Receptor expression-enhancing protein 1 (REEP1), Homo sapiens [Q9H902]

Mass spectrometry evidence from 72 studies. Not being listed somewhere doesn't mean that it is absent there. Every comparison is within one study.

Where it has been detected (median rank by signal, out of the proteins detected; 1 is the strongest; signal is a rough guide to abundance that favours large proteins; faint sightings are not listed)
iPSC-derived dopaminergic neurons — rank 330 of 8800 (1 study)
neurons — rank 1300 of 5800 (1 study)
induced hepatocytes — rank 1400 of 5900 (1 study)
double-positive cells — rank 1800 of 5800 (1 study)
iPSC-derived neurons — rank 2000 of 6900 (5 studies, 860 to 5000)
brain — rank 1700 of 4700 (3 studies, 1300 to 3000)
iPSC-derived cortical neurons — rank 1700 of 4600 (1 study)
midbrain organoids — rank 2200 of 6300 (1 study)
perirhinal cortex — rank 2100 of 4900 (1 study)
entorhinal cortex — rank 2200 of 4800 (1 study)
iPSC-derived midbrain dopaminergic neurons — rank 2600 of 6800 (2 studies, 2400 to 2900)
cerebral cortex — rank 2400 of 5600 (3 studies, 2300 to 3200)
telencephalic organoids — rank 2600 of 5900 (1 study)
pluripotent stem cell-derived neurons — rank 2200 of 4100 (1 study)
brainstem — rank 2200 of 4000 (1 study)
CA1 region of hippocampus — rank 2600 of 5300 (1 study)
cortical organoids — rank 2800 of 6100 (1 study)
substantia nigra — rank 2500 of 5000 (2 studies, 2400 to 2700)
prefrontal cortex — rank 3300 of 8500 (1 study)
differentiated neural progenitor cells — rank 2800 of 5900 (1 study)
induced neurons — rank 3100 of 7000 (4 studies, 860 to 4200)
hippocampus — rank 2500 of 4700 (2 studies, 2400 to 2700)
cerebral organoids — rank 3500 of 7500 (3 studies, 3000 to 3800)
frontal cortex — rank 3100 of 5500 (2 studies, 2200 to 4000)
premotor cortex — rank 2500 of 3700 (1 study)
temporal cortex — rank 3300 of 5300 (1 study)
SaOS-2 cells — rank 3800 of 7000 (1 study)
iPSC-derived cardiomyocytes — rank 3700 of 6000 (1 study)
Ewing sarcoma cells — rank 4200 of 7300 (1 study)
white matter — rank 4200 of 6900 (1 study)
Ishikawa cells — rank 4200 of 6800 (1 study)
hippocampal graft (Homo sapiens with Mus musculus) — rank 4500 of 7600 (1 study)
iPSC-derived neuronal cells — rank 4600 of 7600 (1 study)
neural progenitor cells — rank 4400 of 6700 (2 studies, 3800 to 5000)
iPSC-derived neural cells — rank 4900 of 8300 (1 study)
D283 Med cells — rank 5300 of 9600 (1 study)
Flp-In T-REx 293 cells — rank 5000 of 8300 (1 study)
T-REx-293 cells — rank 5300 of 8900 (1 study)
MAST109 cells — rank 5500 of 8700 (1 study)
MDA-MB-468 cells — rank 6600 of 11000 (1 study)
Mast97 cells — rank 6000 of 8700 (1 study)
HEK293 cells — rank 6400 of 9800 (2 studies, 5600 to 7200)

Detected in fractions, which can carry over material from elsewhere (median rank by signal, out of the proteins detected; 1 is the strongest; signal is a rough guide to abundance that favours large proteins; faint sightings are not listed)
neuroblastoma xenograft, plasma membrane — rank 1200 of 4200 (1 study)
angular gyrus, sarkosyl-insoluble fraction — rank 1600 of 7500 (1 study)

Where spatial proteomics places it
endoplasmic reticulum membrane — HEK293 cells

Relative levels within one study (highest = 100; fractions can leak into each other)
HCC1419 cells 100, MDA-MB-157 cells 30, BT-20 cells 15, SUM149PT cells 13, down to CAL-51 cells 8
HCC2157 cells 100, MDA-MB-468 cells 60, MDA-MB-453 cells 54, HCC1599 cells 53, down to BT-549 cells 35

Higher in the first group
cortical organoids (IDMA medium) vs undifferentiated iPSCs [10-week cortical organoids differentiated from human induced pluripotent stem cells vs human induced pluripotent stem cells (UCLiOO017-A-1 line)]: quantified only in IDMA organoid (n=3)
cortical organoids (BrainPhys medium) vs undifferentiated iPSCs [10-week cortical organoids differentiated from human induced pluripotent stem cells vs human induced pluripotent stem cells (UCLiOO017-A-1 line)]: quantified only in BrainPhys organoid (n=3)
5 µM FRB44 vs untreated [patient-derived GNS166 glioma stem cells cultured as adherent neural stem cell cultures]: 1.8x (n=4)
induced hepatocytes vs iPSCs, both control [induced hepatocytes differentiated from human iPSCs in culture vs human induced pluripotent stem cells]: quantified only in iHep control (n=5)
Ngn2-induced neurons (18 days) vs hiPSCs [human hiPSC-derived Ngn2-induced neurons vs human hiPSCs]: 110x (n=2)
9 days of differentiation vs undifferentiated iPSCs [human iPSC-derived NGN2-induced glial-free excitatory neurons (igNeurons) differentiated from iPSCs]: quantified only in Day 9 (n=3)
day 40 neurons vs undifferentiated iPSCs [human iPSC-derived NGN2-induced glial-free excitatory neurons (igNeurons) differentiated from iPSCs]: quantified only in Day 40 (n=3)
FAM134C-GFP rescue vs double knockout without rescue [human H9 embryonic stem cell-derived induced neurons at day 12 of differentiation]: 1.4x (n=3)
ATG12 knockout vs wild type [human H9 embryonic stem cell-derived induced neurons at day 20 of differentiation]: 1.4x (n=4)
day 7 of neuronal induction vs undifferentiated iPSCs [human iPSC-derived cells carrying doxycycline-inducible NGN2, cultured feeder-free]: quantified only in Day 7 neurons (n=3)
day 14 of neuronal induction vs undifferentiated iPSCs [human iPSC-derived cells carrying doxycycline-inducible NGN2, cultured feeder-free]: quantified only in Day 14 neurons (n=3)
day 3 of neuronal differentiation vs undifferentiated iPSCs [human KOLF2.1J iPSCs differentiated into neurons in culture]: quantified only in day 3 (n=5)
day 7 of neuronal differentiation vs undifferentiated iPSCs [human KOLF2.1J iPSCs differentiated into neurons in culture]: quantified only in day 7 (n=5)
day 10 of neuronal differentiation vs undifferentiated iPSCs [human KOLF2.1J iPSCs differentiated into neurons in culture]: quantified only in day 10 (n=5)
day 14 of neuronal differentiation vs undifferentiated iPSCs [human KOLF2.1J iPSCs differentiated into neurons in culture]: quantified only in day 14 (n=5); this study has 2 more such comparisons
day 7 of differentiation vs day 0 iPSCs [human Ff-I01 iPSCs differentiated into hepatocyte-like cells in 2D culture]: 1.6x (n=3)
day 9 of differentiation vs day 0 iPSCs [human Ff-I01 iPSCs differentiated into hepatocyte-like cells in 2D culture]: 1.5x (n=3)
day 11 of differentiation vs day 0 iPSCs [human Ff-I01 iPSCs differentiated into hepatocyte-like cells in 2D culture]: 2.2x (n=3)
day 13 of differentiation vs day 0 iPSCs [human Ff-I01 iPSCs differentiated into hepatocyte-like cells in 2D culture]: 4.6x (n=3); this study has 2 more such comparisons
differentiation day 2 (48 h) vs proliferating myoblasts (day -1) [immortalized human KM155C25 skeletal muscle satellite cells]: 1.6x (n=3)
differentiation day 3 (72 h) vs proliferating myoblasts (day -1) [immortalized human KM155C25 skeletal muscle satellite cells]: 3.5x (n=3)
differentiation day 4 (96 h) vs proliferating myoblasts (day -1) [immortalized human KM155C25 skeletal muscle satellite cells]: 4.7x (n=3)
day 15 of differentiation vs day 0, wild type [human LUHMES cells differentiated towards neurons in culture]: quantified only in WT day 15 (n=3)
STARD7 shRNA knockdown vs control shRNA [human MCF7 breast cancer cells]: 3.2x (n=3)
PMA vs untreated [human MO3.13 oligodendroglial cell line]: 1.5x (n=3)
IGF1 supplementation vs none, day 3 of differentiation [primary human myotubes differentiated in culture from skeletal muscle myoblasts in serum-free medium]: 3.1x (n=4)
IGF1 supplementation vs none, day 5 of differentiation [primary human myotubes differentiated in culture from skeletal muscle myoblasts in serum-free medium]: 1.6x (n=4)
day 10 vs day 1 of differentiation, without IGF1 [primary human myotubes differentiated in culture from skeletal muscle myoblasts in serum-free medium]: 8.7x (n=4)
day 10 vs day 1 of differentiation, with IGF1 [primary human myotubes differentiated in culture from skeletal muscle myoblasts in serum-free medium]: 6.4x (n=4)
differentiated vs undifferentiated, wild type [human SH-SY5Y neuroblastoma cells]: quantified only in Diff WT (n=3)
FT671 vs DMSO, undifferentiated [human SH-SY5Y neuroblastoma cells]: quantified only in Undiff FT671 (n=3)
day 60 vs day 40 [intact dorsal forebrain-enriched telencephalic organoids grown from human H9 embryonic stem cells]: 1.7x (n=3)
day 90 vs day 60 [intact dorsal forebrain-enriched telencephalic organoids grown from human H9 embryonic stem cells]: 1.5x (n=3)
temozolomide for 6 days vs untreated [human U251 glioblastoma cells under continuous temozolomide treatment]: 1.7x (n=5)

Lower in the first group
prototypic OROV BeAn infection vs mock [brain organoids derived from human induced pluripotent stem cells]: 1.7x (n=3)
BI03058451 (1 µM, 24 h) vs DMSO [human HEK293 cells]: 1.3x (n=3)
cycloheximide (100 µg/ml, 24 h) vs DMSO [human HEK293 cells]: 1.3x (n=3)
CC-885 (1 µM, 24 h) vs DMSO [human HEK293 cells]: 1.3x (n=3)
doxycycline-induced SPG7 E409Q vs uninduced (DMSO) [human HEK cells with inducible His-tagged SPG7]: 2x (n=5)
FAM134A/C double knockout vs wild type [day-12 induced neurons derived from human H9 embryonic stem cells]: 1.4x (n=3)
FAM134A/B/C triple knockout vs wild type [day-12 induced neurons derived from human H9 embryonic stem cells]: 1.3x (n=3)
FAM134A/B/C and TEX264 quadruple knockout vs wild type [day-12 induced neurons derived from human H9 embryonic stem cells]: 1.7x (n=3)
FAM134A/B/C, TEX264 and CCPG1 quintuple knockout vs wild type [day-12 induced neurons derived from human H9 embryonic stem cells]: 1.7x (n=3)
TGF-β1 vs untreated [human LX-2 hepatic stellate cell line lysates]: 2.1x (n=6)
palbociclib (24 h) vs DMSO [human MM.1S multiple myeloma cells]: 1.7x (n=2)
IFN-γ (48 h) vs no IFN-γ, both with negative control siRNA [human NCI-H1944 lung adenocarcinoma cells]: 1.4x (n=3)
IFN-γ (24 h) vs no IFN-γ, both with PTP4A1 siRNA [human NCI-H1944 lung adenocarcinoma cells]: 1.4x (n=3)
IFN-γ (48 h) vs no IFN-γ, both with PTP4A1 siRNA [human NCI-H1944 lung adenocarcinoma cells]: 1.7x (n=3)
day 120 vs day 40 in hSYN1::dTomato+ neurons [hSYN1::dTomato-positive cells FACS-sorted from telencephalic organoids grown from human H9 dual reporter stem cells]: 1.3x (n=3)
SW620 vs SW480 cells [human SW620 colorectal adenocarcinoma cells vs human SW480 colorectal adenocarcinoma cells]: 3.4x (n=3)
TBXT-inhibiting DARPin D4 vs control DARPin E3_5, both with non-targeting sgRNA [human UM-Chor1 chordoma cells expressing Cas9]: 1.6x (n=3)
TBXT-inhibiting DARPin D4 vs control DARPin E3_5, both with IGFBP3 knockout [human UM-Chor1 chordoma cells expressing Cas9]: 1.6x (n=3)

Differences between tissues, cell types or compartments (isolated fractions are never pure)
isolated cerebral vessels vs bulk cortical tissue [cortical brain tissue of healthy adult humans]: 5.1x lower (n=4)
hSYN1::dTomato+ neurons vs SOX2::EGFP+ progenitors at day 40 [Homo sapiens]: 4.5x higher (n=3)
hSYN1::dTomato+ neurons vs SOX2::EGFP+ progenitors at day 60 [Homo sapiens]: 3x higher (n=3)
hSYN1::dTomato+ neurons vs SOX2::EGFP+ progenitors at day 90 [Homo sapiens]: 2.3x higher (n=3)
hSYN1::dTomato+ neurons vs SOX2::EGFP+ progenitors at day 120 [Homo sapiens]: 2.2x higher (n=3)